== kin1, Protein kinase kin1 in Schizosaccharomyces pombe ==

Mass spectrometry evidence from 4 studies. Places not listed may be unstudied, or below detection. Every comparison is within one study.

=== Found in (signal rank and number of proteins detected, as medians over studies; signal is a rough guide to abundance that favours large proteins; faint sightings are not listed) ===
  cultured cells: no. 1400 of 3000 (2 studies, 1400 to 1500)

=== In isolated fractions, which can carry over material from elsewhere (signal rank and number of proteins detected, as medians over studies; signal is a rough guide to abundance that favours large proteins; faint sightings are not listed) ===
  cultured cells, culture medium: no. 370 of 2800 (1 study)

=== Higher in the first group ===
  thiamine (5 h, slp1 repression) vs 0 h [fission yeast p41-nmt1:slp1 cells grown in EMM]: 1.7× (n=4)
  thiamine (6 h, slp1 repression) vs 0 h [fission yeast p41-nmt1:slp1 cells grown in EMM]: 2× (n=4)
  phosphate-free medium for 8 h vs before starvation [Schizosaccharomyces pombe whole-cell lysates]: 1.4×
  phosphate-free medium for 12 h vs before starvation [Schizosaccharomyces pombe whole-cell lysates]: 1.4×